**Chlorophyll a-b binding protein, chloroplastic (LOC100794944), Glycine max**

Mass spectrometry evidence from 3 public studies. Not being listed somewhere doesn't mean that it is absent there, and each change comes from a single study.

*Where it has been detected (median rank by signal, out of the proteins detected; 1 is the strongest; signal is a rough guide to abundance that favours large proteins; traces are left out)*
leaf [#280 of 1400 (2 studies, 230 to 340)]
leaf (Glycine max with Tetranychus urticae) [#300 of 840 (1 study)]
root [#3300 of 5500 (1 study)]

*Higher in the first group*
Tetranychus urticae infestation (21 days) vs not infested, in leaves of soybean plants (Glycine max): 5.1x (n=3)